## dxr – 1-deoxy-D-xylulose 5-phosphate reductoisomerase, Clostridioides difficile

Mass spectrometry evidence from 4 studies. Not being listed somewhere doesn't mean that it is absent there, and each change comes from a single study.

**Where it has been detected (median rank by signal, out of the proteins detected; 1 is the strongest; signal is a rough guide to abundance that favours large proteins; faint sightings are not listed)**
- cultured cells (Clostridioides difficile with Agathobacter rectalis); no. 800 of 1700 (1 study)
- spores; no. 710 of 1100 (1 study)
- cultured cells; no. 840 of 1600 (3 studies, 740 to 1100)

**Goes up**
- co-culture with Agathobacter rectalis vs mono-culture — Clostridioides difficile 630 grown anaerobically in mGAM medium — 1.7× (n=4)